Sus scrofa XP_001926000.1 (MICOS complex subunit MIC27 isoform X1)

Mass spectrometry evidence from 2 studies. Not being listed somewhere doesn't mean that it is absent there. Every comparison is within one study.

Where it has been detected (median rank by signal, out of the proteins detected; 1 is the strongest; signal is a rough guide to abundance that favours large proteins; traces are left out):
* heart  rank 500 of 1300 (2 studies, 390 to 600)
* skeletal muscle (thigh)  rank 750 of 1700 (1 study)
* skeletal muscle (upper arm)  rank 770 of 1600 (1 study)
* skeletal muscle  rank 740 of 1400 (1 study)

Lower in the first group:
* DMD exon 52 deletion vs wild type, younger than 1 week, in skeletal muscle of domestic pigs: 1.8× (n=4)